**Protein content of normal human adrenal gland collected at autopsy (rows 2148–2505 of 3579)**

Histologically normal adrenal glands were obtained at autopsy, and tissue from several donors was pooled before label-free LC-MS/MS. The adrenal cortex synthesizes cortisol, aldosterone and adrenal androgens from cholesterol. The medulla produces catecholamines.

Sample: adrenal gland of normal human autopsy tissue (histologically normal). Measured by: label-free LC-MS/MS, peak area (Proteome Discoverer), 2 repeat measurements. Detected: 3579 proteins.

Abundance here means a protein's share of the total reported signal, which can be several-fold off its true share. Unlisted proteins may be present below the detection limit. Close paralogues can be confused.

- ABCB11 Bile salt export pump [O95342] | 19 ppm
- IGHV3-9 Immunoglobulin heavy variable 3-9 [P01782] | 19 ppm
- VAV2 Guanine nucleotide exchange factor VAV2 [P52735] | 19 ppm
- RPL10 Large ribosomal subunit protein uL16 [P27635] | 19 ppm
- UBA2 SUMO-activating enzyme subunit 2 [Q9UBT2] | 19 ppm
- IGHV1-2 Immunoglobulin heavy variable 1-2 [P23083] | 19 ppm, seen in 1 of 2
- IGHV1-18 Immunoglobulin heavy variable 1-18 [A0A0C4DH31] | 19 ppm, seen in 1 of 2
- REPS2 RalBP1-associated Eps domain-containing protein 2 [Q8NFH8] | 19 ppm
- RUFY1 RUN and FYVE domain-containing protein 1 [Q96T51] | 19 ppm
- CCDC51 Mitochondrial potassium channel [Q96ER9] | 19 ppm, seen in 1 of 2
- AK5 Adenylate kinase isoenzyme 5 [Q9Y6K8] | 19 ppm
- ARFGAP1 ADP-ribosylation factor GTPase-activating protein 1 [Q8N6T3] | 19 ppm, seen in 1 of 2
- ARHGEF1 Rho guanine nucleotide exchange factor 1 [Q92888] | 19 ppm, seen in 1 of 2
- TMBIM6 Bax inhibitor 1 [P55061] | 19 ppm
- TGOLN2 Trans-Golgi network integral membrane protein 2 [O43493] | 19 ppm
- PXN Paxillin [P49023] | 19 ppm
- STXBP3 Syntaxin-binding protein 3 [O00186] | 19 ppm
- PDHX Pyruvate dehydrogenase protein X component, mitochondrial [O00330] | 19 ppm
- EIF4E Eukaryotic translation initiation factor 4E [P06730] | 19 ppm, seen in 1 of 2
- PHGDH D-3-phosphoglycerate dehydrogenase [O43175] | 19 ppm
- KRAS GTPase KRas [P01116] | 18 ppm, seen in 1 of 2
- STT3B Dolichyl-diphosphooligosaccharide--protein glycosyltransferase subunit STT3B [Q8TCJ2] | 18 ppm
- SMS Spermine synthase [P52788] | 18 ppm
- MAPRE2 Microtubule-associated protein RP/EB family member 2 [Q15555] | 18 ppm
- MAP1S Microtubule-associated protein 1S [Q66K74] | 18 ppm
- DNAJA2 DnaJ homolog subfamily A member 2 [O60884] | 18 ppm, seen in 1 of 2
- RHEB GTP-binding protein Rheb [Q15382] | 18 ppm, seen in 1 of 2
- ACTL6A Actin-like protein 6A [O96019] | 18 ppm
- THEM6 Protein THEM6 [Q8WUY1] | 18 ppm, seen in 1 of 2
- MRPL19 Large ribosomal subunit protein bL19m [P49406] | 18 ppm
- SEPTIN10 Septin-10 [Q9P0V9] | 18 ppm
- PGM3 Phosphoacetylglucosamine mutase [O95394] | 18 ppm
- UBTF Nucleolar transcription factor 1 [P17480] | 18 ppm
- CDC37 Hsp90 co-chaperone Cdc37 [Q16543] | 18 ppm
- SPCS2 Signal peptidase complex subunit 2 [Q15005] | 18 ppm
- KRT77 Keratin, type II cytoskeletal 1b [Q7Z794] | 18 ppm
- CARD19 Caspase recruitment domain-containing protein 19 [Q96LW7] | 18 ppm
- AKAP7 A-kinase anchor protein 7 isoform gamma [Q9P0M2] | 18 ppm, seen in 1 of 2
- HSPA4L Heat shock 70 kDa protein 4L [O95757] | 18 ppm
- RETSAT All-trans-retinol 13,14-reductase [Q6NUM9] | 18 ppm
- HLA-DRA HLA class II histocompatibility antigen, DR alpha chain [P01903] | 18 ppm
- ABCD3 ATP-binding cassette sub-family D member 3 [P28288] | 18 ppm
- PBDC1 Protein PBDC1 [Q9BVG4] | 18 ppm, seen in 1 of 2
- POGLUT3 Protein O-glucosyltransferase 3 [Q7Z4H8] | 18 ppm
- GTPBP1 GTP-binding protein 1 [O00178] | 18 ppm, seen in 1 of 2
- DKC1 H/ACA ribonucleoprotein complex subunit DKC1 [O60832] | 18 ppm
- SLC25A22 Mitochondrial glutamate carrier 1 [Q9H936] | 18 ppm
- F9 Coagulation factor IX [P00740] | 18 ppm
- FMO3 Flavin-containing monooxygenase 3 [P31513] | 18 ppm
- CIRBP Cold-inducible RNA-binding protein [Q14011] | 18 ppm, seen in 1 of 2
- SART3 Spliceosome associated factor 3, U4/U6 recycling protein [Q15020] | 18 ppm
- UQCC2 Ubiquinol-cytochrome c reductase complex assembly factor 2 [Q9BRT2] | 18 ppm, seen in 1 of 2
- ADIRF Adipogenesis regulatory factor [Q15847] | 18 ppm, seen in 1 of 2
- MECP2 Methyl-CpG-binding protein 2 [P51608] | 18 ppm
- ITGA7 Integrin alpha-7 [Q13683] | 18 ppm
- ASMTL Probable bifunctional dTTP/UTP pyrophosphatase/methyltransferase protein [O95671] | 18 ppm
- TIMM44 Mitochondrial import inner membrane translocase subunit TIM44 [O43615] | 18 ppm
- MRPL49 Large ribosomal subunit protein mL49 [Q13405] | 18 ppm
- PCYT1A Choline-phosphate cytidylyltransferase A [P49585] | 18 ppm
- ITGAM Integrin alpha-M [P11215] | 18 ppm
- DUSP3 Dual specificity protein phosphatase 3 [P51452] | 18 ppm
- PDAP1 28 kDa heat- and acid-stable phosphoprotein [Q13442] | 17 ppm
- VSIG4 V-set and immunoglobulin domain-containing protein 4 [Q9Y279] | 17 ppm
- CPA3 Mast cell carboxypeptidase A [P15088] | 17 ppm
- UBE4A Ubiquitin conjugation factor E4 A [Q14139] | 17 ppm
- DDX24 ATP-dependent RNA helicase DDX24 [Q9GZR7] | 17 ppm, seen in 1 of 2
- CENPF Centromere protein F [P49454] | 17 ppm, seen in 1 of 2
- NDUFAF4 NADH dehydrogenase [ubiquinone] 1 alpha subcomplex assembly factor 4 [Q9P032] | 17 ppm, seen in 1 of 2
- EMD Emerin [P50402] | 17 ppm
- CCDC180 Coiled-coil domain-containing protein 180 [Q9P1Z9] | 17 ppm, seen in 1 of 2
- UQCR10 Cytochrome b-c1 complex subunit 9 [Q9UDW1] | 17 ppm
- GSTA4 Glutathione S-transferase A4 [O15217] | 17 ppm, seen in 1 of 2
- NUP93 Nuclear pore complex protein Nup93 [Q8N1F7] | 17 ppm
- RAB38 Ras-related protein Rab-38 [P57729] | 17 ppm
- VPS53 Vacuolar protein sorting-associated protein 53 homolog [Q5VIR6] | 17 ppm
- HSPA12B Heat shock 70 kDa protein 12B [Q96MM6] | 17 ppm
- PPP2R5B Serine/threonine-protein phosphatase 2A 56 kDa regulatory subunit beta isoform [Q15173] | 17 ppm
- PGAM5 Serine/threonine-protein phosphatase PGAM5, mitochondrial [Q96HS1] | 17 ppm
- CHMP6 Charged multivesicular body protein 6 [Q96FZ7] | 17 ppm, seen in 1 of 2
- SPTLC1 Serine palmitoyltransferase 1 [O15269] | 17 ppm
- CC2D2B Protein CC2D2B [Q6DHV5] | 17 ppm, seen in 1 of 2
- ATP6V1G1 V-type proton ATPase subunit G 1 [O75348] | 17 ppm, seen in 1 of 2
- CSDE1 Cold shock domain-containing protein E1 [O75534] | 17 ppm
- RAD50 DNA repair protein RAD50 [Q92878] | 17 ppm
- EIF2B2 Translation initiation factor eIF2B subunit beta [P49770] | 17 ppm
- GPR89A Golgi pH regulator A [B7ZAQ6] | 17 ppm
- NMT1 Glycylpeptide N-tetradecanoyltransferase 1 [P30419] | 17 ppm
- LRBA Lipopolysaccharide-responsive and beige-like anchor protein [P50851] | 17 ppm
- PTPN11 Tyrosine-protein phosphatase non-receptor type 11 [Q06124] | 17 ppm
- OXSR1 Serine/threonine-protein kinase OSR1 [O95747] | 17 ppm
- RPS6KB1 Ribosomal protein S6 kinase beta-1 [P23443] | 17 ppm, seen in 1 of 2
- RPS6KB2 Ribosomal protein S6 kinase beta-2 [Q9UBS0] | 17 ppm, seen in 1 of 2
- GPAM Glycerol-3-phosphate acyltransferase 1, mitochondrial [Q9HCL2] | 17 ppm
- MAN2C1 Alpha-mannosidase 2C1 [Q9NTJ4] | 17 ppm
- VPS51 Vacuolar protein sorting-associated protein 51 homolog [Q9UID3] | 17 ppm
- PRKAG1 5'-AMP-activated protein kinase subunit gamma-1 [P54619] | 17 ppm
- CLCC1 Chloride channel CLIC-like protein 1 [Q96S66] | 17 ppm
- TTC1 Tetratricopeptide repeat protein 1 [Q99614] | 17 ppm
- NDUFV3 NADH dehydrogenase [ubiquinone] flavoprotein 3, mitochondrial [P56181] | 17 ppm
- RPRD1B Regulation of nuclear pre-mRNA domain-containing protein 1B [Q9NQG5] | 17 ppm
- SNX12 Sorting nexin-12 [Q9UMY4] | 17 ppm
- TK2 Thymidine kinase 2, mitochondrial [O00142] | 17 ppm
- SIAE Sialate O-acetylesterase [Q9HAT2] | 16 ppm
- FER1L4 Fer-1-like protein 4 [A9Z1Z3] | 16 ppm, seen in 1 of 2
- LPGAT1 Acyl-CoA:lysophosphatidylglycerol acyltransferase 1 [Q92604] | 16 ppm
- FCGR3A Low affinity immunoglobulin gamma Fc region receptor III-A [P08637] | 16 ppm
- ACOT8 Acyl-coenzyme A thioesterase 8 [O14734] | 16 ppm
- STUB1 E3 ubiquitin-protein ligase CHIP [Q9UNE7] | 16 ppm
- ADGRE5 Adhesion G protein-coupled receptor E5 [P48960] | 16 ppm
- NDUFAF2 NADH dehydrogenase [ubiquinone] 1 alpha subcomplex assembly factor 2 [Q8N183] | 16 ppm
- EIF3H Eukaryotic translation initiation factor 3 subunit H [O15372] | 16 ppm
- ARFGEF1 Brefeldin A-inhibited guanine nucleotide-exchange protein 1 [Q9Y6D6] | 16 ppm
- RBPMS RNA-binding protein with multiple splicing [Q93062] | 16 ppm
- SIK3 Serine/threonine-protein kinase SIK3 [Q9Y2K2] | 16 ppm, seen in 1 of 2
- EXOC4 Exocyst complex component 4 [Q96A65] | 16 ppm
- SRP54 Signal recognition particle subunit SRP54 [P61011] | 16 ppm
- VPS45 Vacuolar protein sorting-associated protein 45 [Q9NRW7] | 16 ppm
- MOCS2 Molybdopterin synthase sulfur carrier subunit [O96033] | 16 ppm
- SGPL1 Sphingosine-1-phosphate lyase 1 [O95470] | 16 ppm
- MYO7A Unconventional myosin-VIIa [Q13402] | 16 ppm
- RAP1GAP Rap1 GTPase-activating protein 1 [P47736] | 16 ppm
- NHP2 H/ACA ribonucleoprotein complex subunit 2 [Q9NX24] | 16 ppm
- MRPL40 Large ribosomal subunit protein mL40 [Q9NQ50] | 16 ppm, seen in 1 of 2
- NOP58 Nucleolar protein 58 [Q9Y2X3] | 16 ppm
- SDF2L1 Stromal cell-derived factor 2-like protein 1 [Q9HCN8] | 16 ppm, seen in 1 of 2
- ABCB7 Iron-sulfur clusters transporter ABCB7, mitochondrial [O75027] | 16 ppm
- IPO7 Importin-7 [O95373] | 16 ppm
- SLC39A14 Metal cation symporter ZIP14 [Q15043] | 16 ppm, seen in 1 of 2
- KRT2 Keratin, type II cytoskeletal 2 epidermal [P35908] | 16 ppm
- NFKBIA NF-kappa-B inhibitor alpha [P25963] | 16 ppm, seen in 1 of 2
- PGP Glycerol-3-phosphate phosphatase [A6NDG6] | 16 ppm
- ZCCHC3 Zinc finger CCHC domain-containing protein 3 [Q9NUD5] | 16 ppm, seen in 1 of 2
- ZMPSTE24 CAAX prenyl protease 1 homolog [O75844] | 16 ppm
- MFGE8 Lactadherin [Q08431] | 16 ppm
- SRSF11 Serine/arginine-rich splicing factor 11 [Q05519] | 16 ppm, seen in 1 of 2
- UGGT2 UDP-glucose:glycoprotein glucosyltransferase 2 [Q9NYU1] | 16 ppm, seen in 1 of 2
- BTF3L4 Transcription factor BTF3 homolog 4 [Q96K17] | 16 ppm
- SDR39U1 Epimerase family protein SDR39U1 [Q9NRG7] | 16 ppm
- TOR1AIP2 Torsin-1A-interacting protein 2 [Q8NFQ8] | 16 ppm
- SNRNP70 U1 small nuclear ribonucleoprotein 70 kDa [P08621] | 16 ppm
- COPS2 COP9 signalosome complex subunit 2 [P61201] | 16 ppm
- KPNA6 Importin subunit alpha-7 [O60684] | 16 ppm
- DRG2 Developmentally-regulated GTP-binding protein 2 [P55039] | 16 ppm
- BZW1 eIF5-mimic protein 2 [Q7L1Q6] | 16 ppm
- ARFGEF2 Brefeldin A-inhibited guanine nucleotide-exchange protein 2 [Q9Y6D5] | 15 ppm
- NOL3 Nucleolar protein 3 [O60936] | 15 ppm
- SEC24A Protein transport protein Sec24A [O95486] | 15 ppm
- WDR11 WD repeat-containing protein 11 [Q9BZH6] | 15 ppm
- EXOC2 Exocyst complex component 2 [Q96KP1] | 15 ppm
- DYNC1LI1 Cytoplasmic dynein 1 light intermediate chain 1 [Q9Y6G9] | 15 ppm
- ABHD16A Phosphatidylserine lipase ABHD16A [O95870] | 15 ppm
- PRPSAP1 Phosphoribosyl pyrophosphate synthase-associated protein 1 [Q14558] | 15 ppm
- ITPR2 Inositol 1,4,5-trisphosphate-gated calcium channel ITPR2 [Q14571] | 15 ppm
- TUSC3 Dolichyl-diphosphooligosaccharide--protein glycosyltransferase subunit TUSC3 [Q13454] | 15 ppm, seen in 1 of 2
- INMT Indolethylamine N-methyltransferase [O95050] | 15 ppm
- ITPR1 Inositol 1,4,5-trisphosphate-gated calcium channel ITPR1 [Q14643] | 15 ppm
- LYPLA2 Acyl-protein thioesterase 2 [O95372] | 15 ppm, seen in 1 of 2
- LPCAT2 Lysophosphatidylcholine acyltransferase 2 [Q7L5N7] | 15 ppm
- ABCF1 ATP-binding cassette sub-family F member 1 [Q8NE71] | 15 ppm
- UFC1 Ubiquitin-fold modifier-conjugating enzyme 1 [Q9Y3C8] | 15 ppm
- C8B Complement component C8 beta chain [P07358] | 15 ppm
- CTSG Cathepsin G [P08311] | 15 ppm
- SLC26A2 Sulfate transporter [P50443] | 15 ppm
- VPS11 Vacuolar protein sorting-associated protein 11 homolog [Q9H270] | 15 ppm
- APOOL MICOS complex subunit MIC27 [Q6UXV4] | 15 ppm, seen in 1 of 2
- SPATA20 Spermatogenesis-associated protein 20 [Q8TB22] | 15 ppm
- SMARCC1 SWI/SNF complex subunit SMARCC1 [Q92922] | 15 ppm
- LEMD2 LEM domain-containing protein 2 [Q8NC56] | 15 ppm
- STK24 Serine/threonine-protein kinase 24 [Q9Y6E0] | 15 ppm
- UQCC1 Ubiquinol-cytochrome c reductase complex assembly factor 1 [Q9NVA1] | 15 ppm
- MRC2 C-type mannose receptor 2 [Q9UBG0] | 15 ppm
- IGFBP7 Insulin-like growth factor-binding protein 7 [Q16270] | 15 ppm, seen in 1 of 2
- ANXA3 Annexin A3 [P12429] | 15 ppm
- UBQLN2 Ubiquilin-2 [Q9UHD9] | 15 ppm
- XPO7 Exportin-7 [Q9UIA9] | 15 ppm
- SERPINB8 Serpin B8 [P50452] | 15 ppm
- HIP1R Huntingtin-interacting protein 1-related protein [O75146] | 15 ppm
- B4GAT1 Beta-1,4-glucuronyltransferase 1 [O43505] | 15 ppm
- PHKA2 Phosphorylase b kinase regulatory subunit alpha, liver isoform [P46019] | 15 ppm, seen in 1 of 2
- PPP2R5E Serine/threonine-protein phosphatase 2A 56 kDa regulatory subunit epsilon isoform [Q16537] | 15 ppm
- SKIC8 Superkiller complex protein 8 [Q9GZS3] | 15 ppm
- DCPS m7GpppX diphosphatase [Q96C86] | 15 ppm
- DBNL Drebrin-like protein [Q9UJU6] | 15 ppm
- EIF3M Eukaryotic translation initiation factor 3 subunit M [Q7L2H7] | 15 ppm
- HOOK3 Protein Hook homolog 3 [Q86VS8] | 15 ppm, seen in 1 of 2
- HDGFL3 Hepatoma-derived growth factor-related protein 3 [Q9Y3E1] | 15 ppm, seen in 1 of 2
- CDK4 Cyclin-dependent kinase 4 [P11802] | 15 ppm
- SH3GLB2 Endophilin-B2 [Q9NR46] | 15 ppm
- RMDN3 Regulator of microtubule dynamics protein 3 [Q96TC7] | 15 ppm
- LAMA2 Laminin subunit alpha-2 [P24043] | 15 ppm
- SCOC Short coiled-coil protein [Q9UIL1] | 15 ppm, seen in 1 of 2
- SEL1L Protein sel-1 homolog 1 [Q9UBV2] | 15 ppm
- MARCKSL1 MARCKS-related protein [P49006] | 15 ppm
- EIF4B Eukaryotic translation initiation factor 4B [P23588] | 15 ppm
- MTX3 Metaxin-3 [Q5HYI7] | 15 ppm
- RNASET2 Ribonuclease T2 [O00584] | 15 ppm, seen in 1 of 2
- ACBD3 Golgi resident protein GCP60 [Q9H3P7] | 15 ppm
- SLC12A2 Solute carrier family 12 member 2 [P55011] | 15 ppm
- SCRN2 Secernin-2 [Q96FV2] | 14 ppm, seen in 1 of 2
- TBCD Tubulin-specific chaperone D [Q9BTW9] | 14 ppm
- TOP1 DNA topoisomerase 1 [P11387] | 14 ppm
- PIR Pirin [O00625] | 14 ppm, seen in 1 of 2
- C1S Complement C1s subcomponent [P09871] | 14 ppm
- MOV10 Helicase MOV-10 [Q9HCE1] | 14 ppm
- SH3BGRL2 SH3 domain-binding glutamic acid-rich-like protein 2 [Q9UJC5] | 14 ppm
- PTCD3 Small ribosomal subunit protein mS39 [Q96EY7] | 14 ppm
- RPIA Ribose-5-phosphate isomerase [P49247] | 14 ppm, seen in 1 of 2
- SBDS Ribosome maturation protein SBDS [Q9Y3A5] | 14 ppm
- GMPPA Mannose-1-phosphate guanylyltransferase regulatory subunit alpha [Q96IJ6] | 14 ppm
- SMU1 WD40 repeat-containing protein SMU1 [Q2TAY7] | 14 ppm
- PARP4 Protein mono-ADP-ribosyltransferase PARP4 [Q9UKK3] | 14 ppm
- RBM4 RNA-binding protein 4 [Q9BWF3] | 14 ppm
- RAB32 Ras-related protein Rab-32 [Q13637] | 14 ppm, seen in 1 of 2
- VPS25 Vacuolar protein-sorting-associated protein 25 [Q9BRG1] | 14 ppm
- EIF1 Eukaryotic translation initiation factor 1 [P41567] | 14 ppm
- ANTXR1 Anthrax toxin receptor 1 [Q9H6X2] | 14 ppm, seen in 1 of 2
- PTGR3 Prostaglandin reductase 3 [Q8N4Q0] | 14 ppm
- CRKL Crk-like protein [P46109] | 14 ppm
- HCK Tyrosine-protein kinase HCK [P08631] | 14 ppm, seen in 1 of 2
- LYN Tyrosine-protein kinase Lyn [P07948] | 14 ppm, seen in 1 of 2
- ROCK2 Rho-associated protein kinase 2 [O75116] | 14 ppm, seen in 1 of 2
- BPGM Bisphosphoglycerate mutase [P07738] | 14 ppm, seen in 1 of 2
- RALB Ras-related protein Ral-B [P11234] | 14 ppm
- COX17 Cytochrome c oxidase copper chaperone [Q14061] | 14 ppm, seen in 1 of 2
- RPA1 Replication protein A 70 kDa DNA-binding subunit [P27694] | 14 ppm
- CNPY3 Protein canopy homolog 3 [Q9BT09] | 14 ppm
- EXOC1 Exocyst complex component 1 [Q9NV70] | 14 ppm
- SRSF10 Serine/arginine-rich splicing factor 10 [O75494] | 14 ppm, seen in 1 of 2
- KPNA4 Importin subunit alpha-3 [O00629] | 14 ppm
- AHCYL2 Adenosylhomocysteinase 3 [Q96HN2] | 14 ppm
- METAP2 Methionine aminopeptidase 2 [P50579] | 14 ppm
- MMGT1 ER membrane protein complex subunit 5 [Q8N4V1] | 14 ppm, seen in 1 of 2
- ARHGEF7 Rho guanine nucleotide exchange factor 7 [Q14155] | 14 ppm
- GMFB Glia maturation factor beta [P60983] | 14 ppm, seen in 1 of 2
- ABCB10 ATP-binding cassette sub-family B member 10, mitochondrial [Q9NRK6] | 14 ppm
- PI4K2A Phosphatidylinositol 4-kinase type 2-alpha [Q9BTU6] | 14 ppm
- MRPS27 Small ribosomal subunit protein mS27 [Q92552] | 14 ppm
- GIMAP1 GTPase IMAP family member 1 [Q8WWP7] | 14 ppm
- DLK1 Protein delta homolog 1 [P80370] | 14 ppm, seen in 1 of 2
- DNAJC8 DnaJ homolog subfamily C member 8 [O75937] | 14 ppm
- ABHD11 sn-1-specific diacylglycerol lipase ABHD11 [Q8NFV4] | 14 ppm
- ITGA9 Integrin alpha-9 [Q13797] | 14 ppm
- MAN2B1 Lysosomal alpha-mannosidase [O00754] | 14 ppm, seen in 1 of 2
- LMF2 Lipase maturation factor 2 [Q9BU23] | 14 ppm
- G3BP2 Ras GTPase-activating protein-binding protein 2 [Q9UN86] | 14 ppm
- PREB Guanine nucleotide-exchange factor SEC12 [Q9HCU5] | 14 ppm
- PDE12 2',5'-phosphodiesterase 12 [Q6L8Q7] | 14 ppm
- NENF Neudesin [Q9UMX5] | 14 ppm, seen in 1 of 2
- EML4 Echinoderm microtubule-associated protein-like 4 [Q9HC35] | 14 ppm
- COG4 Conserved oligomeric Golgi complex subunit 4 [Q9H9E3] | 14 ppm
- PRKAG2 5'-AMP-activated protein kinase subunit gamma-2 [Q9UGJ0] | 14 ppm, seen in 1 of 2
- MFF Mitochondrial fission factor [Q9GZY8] | 14 ppm
- ATP13A1 Endoplasmic reticulum transmembrane helix translocase [Q9HD20] | 14 ppm
- INF2 Inverted formin-2 [Q27J81] | 14 ppm
- CISD3 CDGSH iron-sulfur domain-containing protein 3, mitochondrial [P0C7P0] | 14 ppm
- CYP27A1 Sterol 26-hydroxylase, mitochondrial [Q02318] | 14 ppm
- ITGAV Integrin alpha-V [P06756] | 14 ppm
- ATP6V1C1 V-type proton ATPase subunit C 1 [P21283] | 14 ppm
- SKIC2 Superkiller complex protein 2 [Q15477] | 14 ppm
- TAP2 Antigen peptide transporter 2 [Q03519] | 13 ppm
- INPP1 Inositol polyphosphate 1-phosphatase [P49441] | 13 ppm
- TOP2B DNA topoisomerase 2-beta [Q02880] | 13 ppm
- CHP1 Calcineurin B homologous protein 1 [Q99653] | 13 ppm
- NFU1 NFU1 iron-sulfur cluster scaffold homolog, mitochondrial [Q9UMS0] | 13 ppm, seen in 1 of 2
- CCDC127 Coiled-coil domain-containing protein 127 [Q96BQ5] | 13 ppm
- MRPL4 Large ribosomal subunit protein uL4m [Q9BYD3] | 13 ppm, seen in 1 of 2
- CASK Peripheral plasma membrane protein CASK [O14936] | 13 ppm
- PRSS3 Trypsin-3 [P35030] | 13 ppm, seen in 1 of 2
- PIP4P2 Type 2 phosphatidylinositol 4,5-bisphosphate 4-phosphatase [Q8N4L2] | 13 ppm
- MTX1 Metaxin-1 [Q13505] | 13 ppm, seen in 1 of 2
- RAB9A Ras-related protein Rab-9A [P51151] | 13 ppm
- PIP4K2A Phosphatidylinositol 5-phosphate 4-kinase type-2 alpha [P48426] | 13 ppm, seen in 1 of 2
- MRPL38 Large ribosomal subunit protein mL38 [Q96DV4] | 13 ppm
- SERPINI2 Serpin I2 [O75830] | 13 ppm
- SERPINB1 Leukocyte elastase inhibitor [P30740] | 13 ppm
- COLGALT1 Procollagen galactosyltransferase 1 [Q8NBJ5] | 13 ppm
- EIF5B Eukaryotic translation initiation factor 5B [O60841] | 13 ppm, seen in 1 of 2
- COQ5 2-methoxy-6-polyprenyl-1,4-benzoquinol methylase, mitochondrial [Q5HYK3] | 13 ppm
- FHIT Bis(5'-adenosyl)-triphosphatase [P49789] | 13 ppm, seen in 1 of 2
- NUP133 Nuclear pore complex protein Nup133 [Q8WUM0] | 13 ppm
- UROD Uroporphyrinogen decarboxylase [P06132] | 13 ppm, seen in 1 of 2
- CUL1 Cullin-1 [Q13616] | 13 ppm
- SIRT2 NAD-dependent protein deacetylase sirtuin-2 [Q8IXJ6] | 13 ppm
- RTCA RNA 3'-terminal phosphate cyclase [O00442] | 13 ppm
- NUP62 Nuclear pore glycoprotein p62 [P37198] | 13 ppm
- MYG1 MYG1 exonuclease [Q9HB07] | 13 ppm
- KRT15 Keratin, type I cytoskeletal 15 [P19012] | 13 ppm, seen in 1 of 2
- KRT10 Keratin, type I cytoskeletal 10 [P13645] | 13 ppm, seen in 1 of 2
- KRT38 Keratin, type I cuticular Ha8 [O76015] | 13 ppm, seen in 1 of 2
- KRT36 Keratin, type I cuticular Ha6 [O76013] | 13 ppm, seen in 1 of 2
- KRT17 Keratin, type I cytoskeletal 17 [Q04695] | 13 ppm, seen in 1 of 2
- KRT16 Keratin, type I cytoskeletal 16 [P08779] | 13 ppm, seen in 1 of 2
- KRT14 Keratin, type I cytoskeletal 14 [P02533] | 13 ppm, seen in 1 of 2
- KRT35 Keratin, type I cuticular Ha5 [Q92764] | 13 ppm, seen in 1 of 2
- KRT13 Keratin, type I cytoskeletal 13 [P13646] | 13 ppm, seen in 1 of 2
- ITGA5 Integrin alpha-5 [P08648] | 13 ppm
- COBLL1 Cordon-bleu protein-like 1 [Q53SF7] | 13 ppm
- PDE6D Retinal rod rhodopsin-sensitive cGMP 3',5'-cyclic phosphodiesterase subunit delta [O43924] | 13 ppm
- TPR Nucleoprotein TPR [P12270] | 13 ppm
- LRG1 Leucine-rich alpha-2-glycoprotein [P02750] | 13 ppm
- IFIT1 Antiviral innate immune response effector IFIT1 [P09914] | 13 ppm
- WDR37 WD repeat-containing protein 37 [Q9Y2I8] | 13 ppm
- MPC2 Mitochondrial pyruvate carrier 2 [O95563] | 13 ppm, seen in 1 of 2
- PFKP ATP-dependent 6-phosphofructokinase, platelet type [Q01813] | 13 ppm
- GALNT2 Polypeptide N-acetylgalactosaminyltransferase 2 [Q10471] | 13 ppm
- PPP2R5D Serine/threonine-protein phosphatase 2A 56 kDa regulatory subunit delta isoform [Q14738] | 13 ppm
- PPP2R5C Serine/threonine-protein phosphatase 2A 56 kDa regulatory subunit gamma isoform [Q13362] | 13 ppm
- TBXAS1 Thromboxane-A synthase [P24557] | 13 ppm
- MAGOH Protein mago nashi homolog [P61326] | 13 ppm, seen in 1 of 2
- BPNT2 Golgi-resident adenosine 3',5'-bisphosphate 3'-phosphatase [Q9NX62] | 13 ppm, seen in 1 of 2
- PDCL3 Phosducin-like protein 3 [Q9H2J4] | 13 ppm, seen in 1 of 2
- HSDL1 Inactive hydroxysteroid dehydrogenase-like protein 1 [Q3SXM5] | 13 ppm
- ECHDC3 Enoyl-CoA hydratase domain-containing protein 3, mitochondrial [Q96DC8] | 13 ppm
- CADPS Calcium-dependent secretion activator 1 [Q9ULU8] | 13 ppm, seen in 1 of 2
- ACYP2 Acylphosphatase-2 [P14621] | 13 ppm
- RARRES2 Retinoic acid receptor responder protein 2 [Q99969] | 13 ppm, seen in 1 of 2
- ADISSP Adipose-secreted signaling protein [Q9GZN8] | 13 ppm
- CD99 CD99 antigen [P14209] | 13 ppm
- SRGAP1 SLIT-ROBO Rho GTPase-activating protein 1 [Q7Z6B7] | 13 ppm
- SRGAP2 SLIT-ROBO Rho GTPase-activating protein 2 [O75044] | 13 ppm
- ZC3HAV1 Zinc finger CCCH-type antiviral protein 1 [Q7Z2W4] | 13 ppm
- PIP4K2B Phosphatidylinositol 5-phosphate 4-kinase type-2 beta [P78356] | 13 ppm
- P3H1 Prolyl 3-hydroxylase 1 [Q32P28] | 13 ppm
- MOB1B MOB kinase activator 1B [Q7L9L4] | 13 ppm, seen in 1 of 2
- TOLLIP Toll-interacting protein [Q9H0E2] | 12 ppm, seen in 1 of 2
- MRPS28 Small ribosomal subunit protein bS1m [Q9Y2Q9] | 12 ppm, seen in 1 of 2
- CNOT1 CCR4-NOT transcription complex subunit 1 [A5YKK6] | 12 ppm
- SMARCC2 SWI/SNF complex subunit SMARCC2 [Q8TAQ2] | 12 ppm
- SURF1 Surfeit locus protein 1 [Q15526] | 12 ppm, seen in 1 of 2
- REPS1 RalBP1-associated Eps domain-containing protein 1 [Q96D71] | 12 ppm
- SCYL1 N-terminal kinase-like protein [Q96KG9] | 12 ppm
- CAPS Calcyphosin [Q13938] | 12 ppm
- TMSB10 Thymosin beta-10 [P63313] | 12 ppm, seen in 1 of 2
- NTMT1 N-terminal Xaa-Pro-Lys N-methyltransferase 1 [Q9BV86] | 12 ppm
- DAG1 Dystroglycan 1 [Q14118] | 12 ppm
- TM9SF1 Transmembrane 9 superfamily member 1 [O15321] | 12 ppm
- F11R Junctional adhesion molecule A [Q9Y624] | 12 ppm, seen in 1 of 2
- HS2ST1 Heparan sulfate 2-O-sulfotransferase 1 [Q7LGA3] | 12 ppm
- PECAM1 Platelet endothelial cell adhesion molecule [P16284] | 12 ppm
- PMVK Phosphomevalonate kinase [Q15126] | 12 ppm
- ATG7 Ubiquitin-like modifier-activating enzyme ATG7 [O95352] | 12 ppm
- RBM12 RNA-binding protein 12 [Q9NTZ6] | 12 ppm
- CNN2 Calponin-2 [Q99439] | 12 ppm, seen in 1 of 2
- ARL15 ADP-ribosylation factor-like protein 15 [Q9NXU5] | 12 ppm
- SEC16A Protein transport protein Sec16A [O15027] | 12 ppm
- UBL4A Ubiquitin-like protein 4A [P11441] | 12 ppm
- RBBP9 Serine hydrolase RBBP9 [O75884] | 12 ppm
- ACACA Acetyl-CoA carboxylase 1 [Q13085] | 12 ppm
- L2HGDH L-2-hydroxyglutarate dehydrogenase, mitochondrial [Q9H9P8] | 12 ppm
- FAM98B Protein FAM98B [Q52LJ0] | 12 ppm
- COPS8 COP9 signalosome complex subunit 8 [Q99627] | 12 ppm, seen in 1 of 2
- DRG1 Developmentally-regulated GTP-binding protein 1 [Q9Y295] | 12 ppm
- FAM98A Protein FAM98A [Q8NCA5] | 12 ppm
- COG5 Conserved oligomeric Golgi complex subunit 5 [Q9UP83] | 12 ppm
- ALOX5 Polyunsaturated fatty acid 5-lipoxygenase [P09917] | 12 ppm
- ABCB8 Mitochondrial potassium channel ATP-binding subunit [Q9NUT2] | 12 ppm
- NQO1 NAD(P)H dehydrogenase [quinone] 1 [P15559] | 12 ppm, seen in 1 of 2
- SFXN4 Sideroflexin-4 [Q6P4A7] | 12 ppm, seen in 1 of 2